## RPS26 40S ribosomal protein S26 in Equus caballus [F6YKH4]

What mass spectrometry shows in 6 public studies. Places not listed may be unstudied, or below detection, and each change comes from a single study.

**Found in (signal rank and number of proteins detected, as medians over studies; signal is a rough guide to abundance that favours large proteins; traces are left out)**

  articular cartilage; no. 370 of 3000 (1 study)
  endometrium; no. 420 of 2000 (1 study)
  superficial digital flexor tendon; no. 1300 of 4600 (1 study)
  common digital extensor tendon; no. 1300 of 3800 (1 study)
  left atrium; no. 1400 of 3800 (2 studies, 1300 to 1500)
  deep digital flexor tendon; no. 1400 of 3900 (1 study)
  right ventricle; no. 1600 of 4600 (1 study)
  left ventricle; no. 1500 of 3600 (2 studies, 1400 to 1600)
  right atrium; no. 1600 of 3900 (2 studies, 1300 to 2000)
  myofibroblasts; no. 1700 of 3200 (1 study)